Mesocricetus auratus Mpdu1, Mannose-P-dolichol utilization defect 1 protein

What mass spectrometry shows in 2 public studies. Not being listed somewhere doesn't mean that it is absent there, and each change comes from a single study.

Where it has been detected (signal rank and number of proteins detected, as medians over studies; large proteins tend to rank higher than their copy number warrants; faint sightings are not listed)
* inferior colliculus — #2700 of 5000 (1 study)
* BHK-21 cells — #4300 of 7000 (1 study)

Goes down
* 4 °C cold exposure vs 37 °C [hamster BHK-21 fibroblast cells]: 1.7-fold (n=4)